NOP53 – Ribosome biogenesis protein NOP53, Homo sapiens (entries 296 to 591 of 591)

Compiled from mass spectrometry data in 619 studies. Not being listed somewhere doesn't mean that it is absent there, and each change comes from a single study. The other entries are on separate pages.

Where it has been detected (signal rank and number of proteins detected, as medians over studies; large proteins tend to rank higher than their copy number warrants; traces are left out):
neurons; #3400 of 5800 (1 study)
transplanted colon organoids; #3700 of 6700 (1 study)
Huh7 cells (Homo sapiens with SARS coronavirus); #3600 of 6500 (1 study)
A375R cells; #3400 of 5600 (1 study)
Huh7 xenograft tumor (Homo sapiens with Mus musculus); #3000 of 4400 (1 study)
tumor pericytes; #3400 of 5600 (1 study)
aortic smooth muscle cells; #3300 of 5300 (1 study)
liver sinusoidal endothelial cells; #3800 of 6800 (1 study)
PL-21 cells; #3500 of 5700 (1 study)
NCI-H292 cells; #3500 of 6000 (1 study)
hepatic stellate cells; #3700 of 6400 (1 study)
cerebral organoids; #3400 of 5400 (1 study)
KBM-7 cells; #4000 of 7500 (1 study)
colon organoids; #4000 of 7500 (1 study)
KMS-34 cells; #3100 of 4700 (1 study)
MM6 cells; #3500 of 5900 (1 study)
SKM-1 cells; #3600 of 6000 (1 study)
glioma stem cells; #4300 of 8500 (2 studies, 4200 to 4400)
THP-1 macrophages; #3500 of 5500 (3 studies, 2600 to 3600)
CD34+ hematopoietic stem/progenitor cells; #3900 of 7000 (1 study)
cholangiocytes; #4100 of 7500 (1 study)
HCCLM3 cells; #3600 of 5800 (1 study)
bronchial epithelial cells (Homo sapiens with Severe acute respiratory syndrome coronavirus 2); #3400 of 5400 (1 study)
MDA-MB-231-LM2 cells; #3500 of 5600 (1 study)
EOL-1 cells; #3600 of 5900 (1 study)
N/TERT keratinocytes; #3300 of 4700 (1 study)
AsPC-1 cells; #3900 of 6700 (1 study)
metastatic pancreatic ductal adenocarcinoma tumor; #4000 of 7000 (1 study)
LM3 cells; #3500 of 5300 (1 study)
differentiated neural progenitor cells; #3700 of 5900 (1 study)
dermal fibroblasts; #3900 of 6400 (3 studies, 3200 to 4300)
endothelial colony forming cells; #4400 of 8300 (1 study)
iPSC-derived astrocytes (Homo sapiens with JC polyomavirus); #4300 of 7600 (1 study)
PC-3 cells; #4200 of 7200 (6 studies, 2300 to 5200)
iPSC-derived myoblasts; #3700 of 5700 (1 study)
telencephalic organoids; #3800 of 5900 (1 study)
pancreatic neuroendocrine neoplasm; #4100 of 7000 (1 study)
ME-1 cells; #3800 of 5800 (1 study)
MCF7 and T47D cells; #4300 of 7400 (1 study)
iPSC-derived neural cells; #4500 of 8300 (1 study)
luminal progenitor cells; #3800 of 5800 (1 study)
ARPE-19 cells; #4100 of 6600 (2 studies, 3300 to 4800)
bronchial epithelial cells; #3700 of 5500 (1 study)
H4 cells; #3600 of 5100 (1 study)
BT-549 cells; #4300 of 7200 (2 studies, 4100 to 4400)
skin organoid epidermis; #4200 of 7100 (1 study)
SW1463 cells; #4700 of 8600 (1 study)
bronchial epithelial cells (Homo sapiens with Severe acute respiratory syndrome-related coronavirus); #3700 of 5400 (1 study)
JJN-3 cells; #4700 of 8400 (1 study)
pluripotent stem cells; #3800 of 5600 (1 study)
lentoid bodies; #4800 of 8700 (1 study)
mesangial cells; #4300 of 6800 (1 study)
iPSC-derived endothelial cells; #4200 of 6700 (1 study)
induced neurons; #4500 of 7600 (3 studies, 3000 to 5500)
kidney tubular epithelial cells; #5000 of 9200 (1 study)
Ishikawa cells; #4300 of 6800 (1 study)
microglia; #4400 of 7200 (1 study)
melanoma; #4500 of 7400 (2 studies, 3900 to 5100)
A673 cells; #4200 of 6300 (1 study)
lung; #5000 of 8800 (1 study)
renal proximal tubular epithelial cells (Homo sapiens with BK polyomavirus); #4200 of 6400 (1 study)
iPSC-derived macrophages; #5100 of 9100 (1 study)
MRC-5 cells (Homo sapiens with Simian adenovirus Y25 with Severe acute respiratory syndrome coronavirus 2); #4100 of 5900 (1 study)
renal proximal tubular epithelial cells; #4300 of 6400 (1 study)
BT-20 cells; #4800 of 8100 (1 study)
proximal tubular epithelial cells; #4300 of 6400 (1 study)
fibroblasts (Homo sapiens with Murine respirovirus); #4600 of 7300 (1 study)
VCaP cells; #4600 of 7100 (1 study)
U1 cells (Homo sapiens with Human immunodeficiency virus 1); #4400 of 6400 (1 study)
patient-derived tumoroids; #4600 of 6600 (1 study)
ovarian tumor; #4800 of 7300 (1 study)
jejunal enteroids; #4600 of 6700 (1 study)
TEX cells; #4600 of 6800 (1 study)
medulloblastoma; #5200 of 8200 (1 study)
medulloblastoma tumor; #5300 of 8300 (1 study)
mobilized peripheral blood CD34+ cells; #5600 of 8300 (1 study)
leukemic stem/progenitor cells; #5400 of 7800 (1 study)
colorectal tumor; #6700 of 10000 (1 study)

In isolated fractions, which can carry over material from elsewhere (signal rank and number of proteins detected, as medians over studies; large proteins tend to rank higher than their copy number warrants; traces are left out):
HCT116 cells, nucleoli; #130 of 970 (1 study)
H1299 cells, nuclear inclusions; #530 of 3300 (1 study)
HEK293T cells, microsomes; #690 of 5600 (1 study)
HEK293 cells, chromatin; #680 of 4500 (1 study)
foreskin fibroblasts, nucleus; #760 of 4500 (1 study)
Huh7 cells, nucleus; #790 of 4200 (1 study)
RPE1 cells, chromatin; #840 of 4600 (1 study)
U2OS cells, nucleus; #740 of 3100 (1 study)
HEK293 cells, Sarkosyl-soluble fraction; #840 of 3300 (1 study)
U2OS cells, chromatin; #960 of 4400 (2 studies, 590 to 1300)
BEAS-2B cells, nucleus; #880 of 3600 (1 study)
IMR-90 cells, insoluble fraction; #1300 of 7300 (1 study)
naive pluripotent stem cells, chromatin; #1300 of 5600 (1 study)
HEK293F cells, nucleus; #1500 of 5100 (1 study)

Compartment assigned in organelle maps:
nucleus; U2OS cells, NCI-H1568 cells, NCI-H1975 cells, NCI-H2009 cells, NCI-H727 cells, Flp-In 293 cells, iNeurons, CFBE41o- cells

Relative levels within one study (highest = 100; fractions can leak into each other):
induced pluripotent stem cells 100, embryoid bodies 86, foreskin fibroblasts 39
induced pluripotent stem cells 100, HT-29 cells 95, RKO cells 48
embryonic stem cells 100, embryoid bodies 59, foreskin fibroblasts 57
RS4;11 cells cell surface 100, REH cells cell surface 79, BEL-1 cells cell surface 65, KOPN-8 cells cell surface 48, down to BV-173 cells cell surface 24
PLB-985 cells 100, Kasumi-1 cells 91, OCI-AML3 cells 80, KG-1 cells 68, down to SET-2 cells 16
TT cells 100, KYSE-270 cells 70, SU.86.86 cells 53, COR-L24 cells 17
HepG2 cells 100, HuH-1 cells 99, HLE cells 83, HuH-6 cells 81, down to SNU-387 cells 38
MIA PaCa-2 cells 100, PANC-1 cells 62, HPAC cells 59, SW1990 cells 48, down to AsPC-1 cells 31
HepG2 cells 100, HuH-1 cells 100, HLE cells 83, Huh-6 cells 81, down to SNU-387 cells 37
ES-2 cells 100, CaOV3 cells 65, SK-OV-3 cells 59, JHOC-5 cells 57, down to OVSAHO cells 35
fractions of HEK293T cells: microsomes 100, SEC61b-positive ER membrane vesicles 49, whole 34

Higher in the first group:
human A375 melanoma cells; CR-1-31-B (10 nM, 36 h) vs DMSO: 1.6-fold (n=4)
BRAF-inhibitor-resistant human A375R melanoma cells selected with PLX4032; CR-1-31-B (10 nM, 36 h) vs DMSO: 2-fold (n=4)
human A549 cells; NS1 G184R vs NS1 G184 virus (S103/I106 background): 1.5-fold (n=6)
human A549 cells; NS1 G184R vs NS1 G184 virus (F103/M106 background): 1.7-fold (n=6)
human A549 lung carcinoma cells; PRDX6 knockdown vs control siRNA, both with 4 Gy ionizing radiation: quantified only in PRDX6 KD + radiation (n=3)
human A549-ACE2 cells; DZNep vs vehicle, mock-infected: 1.6-fold (n=4)
human A549-ACE2 cells; DZNep vs vehicle, SARS-CoV infected: 1.7-fold (n=4)
primary B cells isolated from human peripheral blood and cultured; EBV infection (2 days) vs uninfected: 2.4-fold (n=3)
primary B cells isolated from human peripheral blood and cultured; EBV infection (4 days) vs uninfected: 1.8-fold (n=3)
primary B cells isolated from human peripheral blood and cultured; EBV infection (7 days) vs uninfected: 1.5-fold (n=3)
primary normal human bronchial epithelial cells (NHBE) grown in culture; DZNep vs vehicle, mock-infected: 2.7-fold (n=6)
primary normal human bronchial epithelial cells (NHBE) grown in culture; DZNep vs vehicle, SARS-CoV infected: 2.2-fold (n=6)
primary normal human bronchial epithelial cells (NHBE) grown in culture; DZNep vs vehicle, SARS-CoV-2 infected: 2.4-fold (n=6)
colon tissue of patients with metastatic colorectal cancer; primary colorectal carcinoma vs normal adjacent mucosa: 2.6-fold (n=4)
human HEK293T cells; cPDS vs untreated: 1.7-fold (n=5)
human HT-29 colorectal adenocarcinoma cells; 25 µM mitragynine (24 h) vs DMSO vehicle: 2-fold (n=5)
human HT-29 colorectal adenocarcinoma cells; 50 µM mitragynine (24 h) vs DMSO vehicle: 2.9-fold (n=5)
polysomes isolated from human Huh7 cells; poliovirus (4 h) vs mock: 2.9-fold (n=3)
human Huh7 cells; 10 µM DUBTAC A1 (48 h) vs DMSO: 1.6-fold (n=3)
human induced pluripotent stem cells 201B7 vs human dermal fibroblasts HDF1388 in culture; iPSC 201B7 vs parental dermal fibroblasts: 3.2-fold (n=3)
human induced pluripotent stem cells differentiated into keratinocytes in culture; passage 0 vs day 17 of differentiation: 1.7-fold (n=5)
human Jurkat T cells; activation for 6 h vs unstimulated: 1.8-fold (n=3)
laser-microdissected cells from FFPE lymph node tissue of a patient with composite lymphoma; classical Hodgkin lymphoma cells vs germinal centre B cells: 2.2-fold (n=4, technical repeats)
IL-2 expanded human MAIT cells isolated from blood and cultured; stimulation (anti-CD3/CD28, IL-12, IL-18, 18 h) vs IL-2 only: 2.5-fold (n=4)
human MCF-7 breast cancer cells; FGF2 (24 h) vs control: 1.6-fold (n=3)
human MCF-7 breast cancer cells; FGF4 (24 h) vs control: 1.8-fold (n=3)
human induced pluripotent stem cell-derived retinal pigment epithelium monolayers; 12 h after enzymatic dissociation vs undissociated monolayer: 2.2-fold (n=3)
human induced pluripotent stem cell-derived retinal pigment epithelium monolayers; 48 h after enzymatic dissociation vs undissociated monolayer: 1.7-fold (n=3)
human U937 promonocytic cells; prostratin vs untreated: 1.3-fold (n=3)
human UM-Chor1 chordoma cells expressing Cas9; TBXT-inhibiting DARPin D4 vs control DARPin E3_5, both with non-targeting sgRNA: 2.1-fold (n=3)
human UM-Chor1 chordoma cells expressing Cas9; TBXT-inhibiting DARPin D4 vs control DARPin E3_5, both with IGFBP3 knockout: 1.8-fold (n=3)

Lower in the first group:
human 1BR3-hTERT immortalized fibroblasts; 6 Gy irradiation (48 h) vs untreated, in PBRM1 knockout cells: 1.5-fold (n=2)
human 22Rv1 prostate cancer cells vs human RWPE-1 benign prostate epithelial cells; 22Rv1 prostate cancer cells vs benign RWPE-1 cells, both in MEM: 3.3-fold (n=3)
human A375 melanoma cells; A922500 (DGAT1 inhibitor, 72 h) vs untreated: 1.8-fold (n=3)
human A375 melanoma cells; riboflavin-deficient vs 1 µM riboflavin medium, 144 h: 1.9-fold (n=5)
human A549 cells with doxycycline-induced expression of a V5-tagged protein; interferon alpha (500 U/mL, 16 h) vs untreated, in eGFP-expressing cells: 2.2-fold (n=3)
human acute myeloid leukaemia cells; TGS1 knockdown vs control shRNA: 1.6-fold (n=3)
chromatin fraction of human BLaER1 cells; 24 h after induction vs uninduced, both DMSO vehicle: 2.3-fold (n=3)
human cerebral organoids derived from stem cells; day 25 vs day 0 of differentiation: 1.6-fold (n=4)
human cerebral organoids derived from stem cells; day 43 vs day 0 of differentiation: 2.6-fold (n=4)
human cerebral organoids derived from stem cells; day 70 vs day 0 of differentiation: 3.9-fold (n=4)
human cerebral organoids derived from stem cells; day 120 vs day 0 of differentiation: 3.5-fold (n=4)
differentiated epithelial cells of human colon organoids grown in vitro vs stem cells of human colon organoids grown in vitro; differentiated cells vs stem cells: 1.8-fold (n=3)
primary human coronary artery endothelial cells cultured for 7 days; 1% O2 vs 20% O2 for 7 days: 1.8-fold (n=5)
human neural stem cells differentiated in culture for 14 days vs human neural stem cells in culture; 14 days of differentiation (PBS) vs undifferentiated: 1.8-fold (n=3)
embryoid bodies differentiated from human H9 embryonic stem cells vs human H9 embryonic stem cells; embryoid body differentiation vs undifferentiated stem cells: 1.6-fold (n=3)
embryoid bodies differentiated from human HS980 embryonic stem cells vs human HS980 embryonic stem cells; embryoid body differentiation vs undifferentiated stem cells: 1.7-fold (n=3)
FACS-sorted erythroid cells from in vitro differentiation of human CD34+ hematopoietic stem and progenitor cells; polychromatophilic stage vs late basophilic stage: 1.5-fold (n=4)
FACS-sorted erythroid cells from in vitro differentiation of human CD34+ hematopoietic stem and progenitor cells; orthochromatic stage vs polychromatophilic stage: 1.6-fold (n=4)
human HCT116 colorectal cancer cells; miR-195-5p mimic vs negative control mimic: 1.7-fold (n=3)
human HCT116 colorectal cancer cells; miR-497-5p mimic vs negative control mimic: 1.5-fold (n=3)
human HCT116 colorectal cancer cells; CSC-enriched spheroids in serum-free 3D culture vs adherent parental cells in serum-containing medium: 2.3-fold (n=3)
urea-soluble insoluble fraction of human HEK293 cells transfected with huntingtin exon 1 constructs; Httex1 72Q vs Httex1 16Q: 2.3-fold (n=3)
human HEK293 cells; BI03058451 (1 µM, 24 h) vs DMSO: 1.4-fold (n=3)
human HEK293 cells; cycloheximide (100 µg/ml, 24 h) vs DMSO: 1.6-fold (n=3)
human HEK293 cells; CC-885 (1 µM, 24 h) vs DMSO: 1.5-fold (n=3)
human HEK293 cells; COX6B1 knockout vs wild type: 2.1-fold (n=3)
human HEK293 cells; ATP5F1B knockout vs wild type: 1.8-fold (n=3)
human HEK293 wild-type cells; hypoxia (1% O2, 1 week) vs normoxia (21% O2): 1.7-fold (n=3)
human HEK293T cells; chronic heat stress 39 °C for 4 days vs 37 °C, wild type: 2.5-fold (n=3)
human HEK293T cells; chronic heat stress 39 °C for 1 day vs 37 °C, Hsp90α knockout: 1.7-fold (n=3)
human HEK293T cells; chronic heat stress 39 °C for 4 days vs 37 °C, Hsp90α knockout: 2.2-fold (n=3)
human HEK293T cells; chronic heat stress 39 °C for 1 day vs 37 °C, Hsp90β knockout: 1.9-fold (n=3)
human HEK293T cells; chronic heat stress 39 °C for 4 days vs 37 °C, Hsp90β knockout: 2.1-fold (n=3)
human HEK293T cells; DMAC1 knockout vs wild type: 1.5-fold (n=3)
CD34-positive hematopoietic stem cells from mobilized peripheral blood of healthy donors, expanded in vitro; 14 days on 2D polystyrene vs day 0: 2.1-fold (n=4)
CD34-positive hematopoietic stem cells from mobilized peripheral blood of healthy donors, expanded in vitro; 14 days on 3D PDMS scaffolds vs day 0: 2.4-fold (n=4)
human hematopoietic stem cells cultured ex vivo; day 11 vs day 7 of culture: 3.7-fold (n=4)
human HMC3 microglial cells; Torin2 (24 h) vs DMSO: 1.5-fold (n=3)
human HT-1080 fibrosarcoma cells; miR-940 overexpression vs control pre-miR transfection: 1.6-fold (n=4)
human hTERT RPE-1 retinal pigment epithelial cells; ionizing radiation-induced senescence vs proliferating cells: 4.1-fold (n=4)
human Huh7.5 hepatoma cells transduced with lentivirus; Zika virus infection vs mock, in empty-vector control cells: 2.4-fold (n=4)
human Huh7.5 hepatoma cells transduced with lentivirus; dengue virus 2 infection vs mock, in empty-vector control cells: 2.1-fold (n=5)
human imBMEP-A immortalized bone marrow erythroid progenitor cells; day 7 vs day 0 of differentiation: 14-fold (n=8)
proliferative early-passage human IMR90 lung fibroblasts; Inflachromene (5 days) vs untreated: 2.1-fold (n=3)
human hiPSC-derived Ngn2-induced neurons vs human hiPSCs; Ngn2-induced neurons (18 days) vs hiPSCs: 2.9-fold (n=2)
human iPSC-derived NGN2-induced glutamatergic neurons; differentiation time point 10 vs time point 1: 3-fold (n=2)
H9 human embryonic stem cells differentiating into induced neurons by NGN2 induction; day 2 vs day 0 of neuronal differentiation: 1.6-fold (n=2)
H9 human embryonic stem cells differentiating into induced neurons by NGN2 induction; day 4 vs day 0 of neuronal differentiation: 1.8-fold (n=2)
H9 human embryonic stem cells differentiating into induced neurons by NGN2 induction; day 6 vs day 0 of neuronal differentiation: 1.9-fold (n=2)
H9 human embryonic stem cells differentiating into induced neurons by NGN2 induction; day 8 vs day 0 of neuronal differentiation: 2.1-fold (n=2); this study has 2 more such comparisons
human iPSC-derived cells carrying doxycycline-inducible NGN2, cultured feeder-free; day 7 of neuronal induction vs undifferentiated iPSCs: 5.6-fold (n=3)
human iPSC-derived cells carrying doxycycline-inducible NGN2, cultured feeder-free; day 14 of neuronal induction vs undifferentiated iPSCs: 10-fold (n=3)
human iPSC-derived cardiomyocytes; day 60 vs day 5 of maturation, wild type: quantified only in WT day 5 (n=3)
human iPSC-derived cardiomyocytes; day 60 vs day 5 of maturation, cTnC D65A mutant: quantified only in D65A day 5 (n=3)
human induced pluripotent stem cells differentiated into keratinocytes in culture; day 17 of differentiation vs day 0: 5.3-fold (n=5)
human Ff-I01 iPSCs differentiated into hepatocyte-like cells in 2D culture; day 9 of differentiation vs day 0 iPSCs: 1.9-fold (n=3)
human Ff-I01 iPSCs differentiated into hepatocyte-like cells in 2D culture; day 11 of differentiation vs day 0 iPSCs: 1.8-fold (n=3)
human Ff-I01 iPSCs differentiated into hepatocyte-like cells in 2D culture; day 13 of differentiation vs day 0 iPSCs: 1.5-fold (n=3)
human Ff-I01 iPSCs differentiated into hepatocyte-like cells in 2D culture; day 21 of differentiation vs day 0 iPSCs: 1.5-fold (n=3)
human K029A melanoma cells; pitavastatin (24 h) vs DMSO, in BRAF-inhibitor resistant cells: 1.5-fold (n=3)
chronically BRAF-inhibitor adapted human K029A melanoma cells; pitavastatin (24 h) vs DMSO, in LacZ-expressing cells: 1.3-fold (n=3)
human K562 chronic myeloid leukemia cells and their imatinib-resistant derivative ImR; imatinib vs untreated in K562: 1.6-fold (n=4)
human LNCaP cells grown in charcoal-stripped serum medium; 10 nM R1881 vs ethanol vehicle: 1.7-fold (n=3)
human LUHMES cells differentiated towards neurons in culture; day 15 of differentiation vs day 0, wild type: 6.4-fold (n=3)
human MCF10A cells; TGF-β1 (10 days) vs untreated: 1.3-fold (n=2)
human MCF-7 breast cancer cells FACS-sorted from 3D spheroids; co-culture with neural progenitor cells vs spheroids alone: 1.3-fold (n=4)
human MCF7 breast cancer cells; STARD7 shRNA knockdown vs control shRNA: 1.9-fold (n=3)
human MCF7 breast cancer cells; long-term estrogen-deprived (LTED) cells in their own estrogen-free medium vs parental cells in normal medium: 1.8-fold (n=3)
human MCF7 breast cancer cells; long-term estrogen deprivation vs parental regular medium: 1.9-fold (n=3)
human MDA-MB-231 breast cancer cells; CD44 siRNA knockdown vs control: 1.5-fold (n=3)
human MDA-MB-231 breast cancer cells; palbociclib (7 days) vs DMSO, in serum-containing medium: 2.1-fold (n=2)
human MDA-MB-231 breast cancer cells; palbociclib (7 days) vs DMSO, serum-free medium for the last 24 h: 1.8-fold (n=3)
human MDA-MB-231 triple-negative breast cancer cells; radioresistant vs parental (radiosensitive): quantified only in parental (n=3)
human MM1.S multiple myeloma cells; dexamethasone plus spironolactone 10 µM vs solvent control: 1.8-fold (n=4)
human MM1.S multiple myeloma cells; dexamethasone plus spironolactone 10 µM vs dexamethasone alone: 1.7-fold (n=4)
human MM.1S multiple myeloma cells; E14 (1 µM, 18 h) vs DMSO: 1.6-fold (n=4)
human MOLM-14 acute myeloid leukemia cells; 100 nM crenolanib vs DMSO control: 1.5-fold (n=3)
human MV4-11 leukemia cells; PROTAC 43 (100 nM, 5 h) vs DMSO: 1.9-fold (n=4)
human MV4-11 leukemia cells; PROTAC 5a1 plus PROTAC 43 (100 nM each, 5 h) vs DMSO: 1.6-fold (n=4)
human MV4-11 leukemia cells; PROTAC 43 pretreatment vs DMSO pretreatment, both followed by a1dj (10 nM, 2 h): 1.7-fold (n=4)
human OV231 ovarian cancer cells; wheldone (1 µM, 24 h) vs DMSO: 1.9-fold (n=3)
human PANC-1 pancreatic cancer cells; RMC-7977 (168 h) vs DMSO: 1.6-fold (n=3)
human PaTu-8902 pancreatic cancer cells; 500 nM brequinar (24 h) vs DMSO: 1.5-fold (n=3)
human PaTu-8902 pancreatic cancer cells; 5 uM brequinar (24 h) vs DMSO: 2.9-fold (n=3)
human PaTu-8902 pancreatic cancer cells; 500 nM brequinar (7 days) vs DMSO: 2.3-fold (n=3)
human PaTu-8902 pancreatic cancer cells; 5 uM brequinar (7 days) vs DMSO: 4.1-fold (n=3)
human PaTu-8988T pancreatic cancer cells; 500 nM brequinar (24 h) vs DMSO: 1.5-fold (n=3)
human PaTu-8988T pancreatic cancer cells; 5 uM brequinar (24 h) vs DMSO: 4-fold (n=3)
human PC3 prostate cancer cells vs human RWPE-1 benign prostate epithelial cells; PC3 prostate cancer cells vs benign RWPE-1 cells, both in MEM: 2.3-fold (n=3)
primary proximal tubular epithelial cells cultured from human kidney; hypoxia (1% O2, 24 h) vs normoxia (20% O2, 24 h): 1.6-fold (n=3)
human RD embryonal rhabdomyosarcoma cells; STAU1 knockdown vs control: 2.2-fold (n=3)
human ReNcell neural stem cells differentiated into neurons; day 3 vs day 0 of neuronal induction, 2D culture: 2.2-fold (n=2)
human ReNcell neural stem cells differentiated into neurons; day 8 vs day 0 of neuronal induction, 2D culture: 2.6-fold (n=2)
human ReNcell neural stem cells differentiated into neurons; day 18 vs day 0 of neuronal induction, 2D culture: 1.8-fold (n=2)
human ReNcell neural stem cells differentiated into neurons; day 3 vs day 0 of neuronal induction, 3D culture: 2-fold (n=2)
human ReNcell neural stem cells differentiated into neurons; day 18 vs day 0 of neuronal induction, 3D culture: 1.9-fold (n=2)
human RPE1 cells arrested in G1 with palbociclib; palbociclib 6 days vs 2 days: 1.3-fold (n=3)
human RWPE-1 benign prostate epithelial cells; KSFM vs MEM culture medium in RWPE-1 cells: 1.5-fold (n=3)
human SH-SY5Y neuroblastoma cells; retinoic acid in 10% FBS for 6 days vs undifferentiated: 3.5-fold (n=3)
human SH-SY5Y neuroblastoma cells; retinoic acid then retinoic acid plus TPA in 10% FBS for 6 days vs undifferentiated: 8-fold (n=3)
human SH-SY5Y neuroblastoma cells; retinoic acid in 3% FBS for 6 days vs undifferentiated: 1.9-fold (n=3)
human SH-SY5Y neuroblastoma cells; retinoic acid then retinoic acid plus TPA in 3% FBS for 6 days vs undifferentiated: 4.5-fold (n=3)
human pluripotent stem cells differentiating into cerebral organoids; 8 days vs 0 min of differentiation: 1.3-fold (n=4)
human SW1222 colorectal cancer cells; hypoxia vs normoxia, both at pH 6.4: 2.6-fold (n=3)
human SW1222 colorectal cancer cells; acidic pH 6.4 vs pH 7.4, both in hypoxia: 2-fold (n=3)
human THP-1 cells; Semliki Forest virus infection vs mock: 2.3-fold (n=4)
PMA-differentiated human THP-1 macrophages; MVA infection (4 h) vs mock-infected (4 h): 1.3-fold (n=2)
PMA-differentiated human THP-1 macrophages; MVA infection (12 h) vs mock-infected (12 h): 1.6-fold (n=2)
PMA-differentiated human THP-1 macrophages; MVA infection with cytosine arabinoside (12 h) vs mock-infected (12 h): 1.6-fold (n=2)
PMA-differentiated human THP-1 macrophages; heat-inactivated MVA (12 h) vs mock-infected (12 h): 1.3-fold (n=2)
PMA-differentiated human THP-1 macrophages vs human THP-1 cells; PMA-differentiated M0 macrophages vs undifferentiated THP-1 monocytes: 1.5-fold (n=3)
human naive pluripotent stem cells differentiated in 2D culture toward trophectoderm; 2% DMSO vs N2B27 medium without DMSO: 1.7-fold
human U1 promonocytic cells latently infected with HIV-1; DON vs untreated: 1.5-fold (n=3)
human U1 promonocytic cells latently infected with HIV-1; DON plus prostratin vs untreated: 1.4-fold (n=3)
human U937 promonocytic cells; DON vs untreated: 1.5-fold (n=3)
human U937 promonocytic cells; DON plus prostratin vs untreated: 1.5-fold (n=3)
human WI-38 fibroblast cells; aging vs control: 2.2-fold

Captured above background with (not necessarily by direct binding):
co-immunoprecipitations from human A549-ACE2 cells; anti-SND1 pull-down vs IgG, uninfected cells: 2.2-fold (n=2)
anti-GFP pull-downs from human cultured cells; GFP-TAF2-IDR pull-down vs control pull-down: 2.3-fold (n=4)
streptavidin pull-downs of BioID-labelled proteins from human Flp-In T-REx 293 cells; RPAP3 BioID vs EGFP BioID, with FBS: quantified only in RPAP3 FBS (n=3)
streptavidin pull-downs of BioID-labelled proteins from human Flp-In T-REx 293 cells; UXT BioID vs EGFP BioID, starvation: quantified only in UXT starved (n=3)
tagged-bait pull-downs from human Flp-In T-REx 293 cells; ADAR1 p150 wild-type bait vs GFP control bait, no interferon: 8.2-fold (n=2)
tagged-bait pull-downs from human Flp-In T-REx 293 cells; ADAR1 p110 wild-type bait vs GFP control bait, interferon treated: 16-fold (n=3)
tagged-bait pull-downs from human Flp-In T-REx 293 cells; ADAR1 p150 wild-type bait vs GFP control bait, interferon treated: 8.5-fold (n=3)
BioID proximity-labeling pull-downs from human Flp-In T-REx 293 cells; BirA-ADAR1 p110 vs BirA-GFP, both poly(I:C) treated: quantified only in p110 poly(I:C) (n=3)
anti-GFP pull-downs from human HCT116 cells; RPS3A-GFP pull-down vs untagged control: 2.3-fold (n=3)
anti-GFP pull-downs from human HCT116 cells; TSR1-GFP pull-down vs untagged control: 4.3-fold (n=3)
StrepTactin pull-downs from human HEK293 Flp-In T-REx cells; G73,74A FUBI-eS30-StHA pull-down vs HASt-GFP pull-down: quantified only in G73,74A mutant (n=3)
human HEK293T cells, nucleus proximity-labeling samples; BmTyr with Cu labeling vs untransfected: quantified only in BmTyr Cu (n=3)
human 293T cells; organic solvent extraction followed by Ti4+-IMAC capture vs total cell lysate: 27-fold (n=3)
anti-dsRNA antibody pull-downs from human HEK293T cell lysate; K1 anti-dsRNA antibody pull-down vs control: 7-fold (n=4)
anti-dsRNA antibody pull-downs from RNase T1-treated human HEK293T cell lysate; K1 anti-dsRNA antibody pull-down vs control, after RNase T1 treatment: quantified only in K1 antibody (n=4)
anti-FLAG pull-downs from human HEK293T cells; RPL28-9xFLAG pull-down vs parental HEK293T pull-down: quantified only in RPL28 bait (n=4)
anti-FLAG pull-downs from human umbilical vein endothelial cells (HUVECs) transduced with adenovirus; FLAG-TAZ S89A pull-down vs GFP control pull-down: 2.8-fold (n=3)
anti-HA pull-downs from human MCF-10A cells; HA-PEAK3 pull-down vs empty vector pull-down, both with EGF for 5 min: quantified only in PEAK3 EGF (n=3)
RIME pull-downs from human OCI-Ly7 lymphoma cells; anti-BCOR pull-down vs rabbit IgG, DMSO-treated cells: quantified only in BCOR DMSO (n=4)
anti-FLAG pull-downs from human RCC4 cells; Flag-VHL pull-down vs control pull-down: quantified only in Flag-VHL (n=3)
StcE E447D mucin pull-downs from human SK-BR-3 breast cancer cell lysate vs human SK-BR-3 breast cancer cell lysate; StcE E447D pull-down vs unenriched lysate: 11-fold (n=3)
GFP-Trap pull-downs from human U2OS cells with doxycycline-inducible GFP-FAM111 constructs; GFP-FAM111A wild type with doxycycline vs no doxycycline: quantified only in FAM111A WT (n=3)
anti-GFP nanobody pull-downs from nuclear extracts of human U2OS cells; YFP-PML pull-down vs wild-type control pull-down, both untreated: 2.2-fold (n=4)

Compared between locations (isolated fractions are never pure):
Homo sapiens CD4+ T cells; nucleus vs cytosol, resting cells: 2.1-fold higher (n=3)
Homo sapiens; fibroblasts vs iPSCs: 2.5-fold lower (n=3)
Homo sapiens; foreskin fibroblasts vs H9 embryonic stem cells: 1.6-fold lower (n=3)
Homo sapiens; foreskin fibroblasts vs HS980 embryonic stem cells: 1.8-fold lower (n=3)
Homo sapiens HEK293F cells; nuclear fraction vs cytoplasmic fraction: 10-fold higher (n=4)
human HEK293T cells expressing cleavable epitope-tagged SEC61b; microsomes vs cell lysate: 2.8-fold higher (n=3)
Homo sapiens; HepG2 cells vs PH5CH hepatocytes: 2-fold higher (n=3)
Homo sapiens; HLE cells vs PH5CH hepatocytes: 1.8-fold higher (n=3)
Homo sapiens; KURAMOCHI vs OVSAHO cells: 3.9-fold lower (n=6)
Homo sapiens; KURAMOCHI vs NIHOVCAR3 cells: 6.3-fold lower (n=6)
Homo sapiens; KURAMOCHI vs CAOV3 cells: 7.4-fold lower (n=6)
Homo sapiens; hSYN1::dTomato+ neurons vs SOX2::EGFP+ progenitors at day 60: 1.3-fold lower (n=3)
Homo sapiens; RKO cells vs iPSCs: 2.1-fold lower (n=3)

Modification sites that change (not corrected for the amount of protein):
K11 acetylation (Q9NZM5): human JJN3 multiple myeloma cells; KANSL2 knockout vs wild type: 1.6-fold higher (n=4)
K143 acetylation (Q9NZM5): human HAP1 cells; HDAC3 knockout with catalytically inactive HDAC3 vs wild type: 1.3-fold higher (n=3)
S29 phosphorylation (Q9NZM5): human DLD-1 cells; 10% serum (10 min) vs untreated: 11-fold lower (n=4)
S29 phosphorylation (Q9NZM5): human PANC-1 pancreatic carcinoma cells; vvDD-IL2 vaccinia virus infection vs mock: 1.5-fold lower (n=4)
S29 phosphorylation (Q9NZM5): human pluripotent stem cells differentiating into cerebral organoids; 8 days vs 0 min of differentiation: 1.6-fold lower (n=4)
S93 phosphorylation (Q9NZM5): human pancreatic ductal adenocarcinoma cells; copanlisib (24 h) vs vehicle control (24 h): 2.2-fold lower (n=3)
S93 phosphorylation (Q9NZM5): human pancreatic ductal adenocarcinoma cells; copanlisib plus subasumstat (24 h) vs vehicle control (24 h): 2.3-fold lower (n=3)
S93 phosphorylation (Q9NZM5): human SW-480 colorectal adenocarcinoma cells; LB-100 (4 µM, 12 h) vs untreated: 3.9-fold higher (n=4)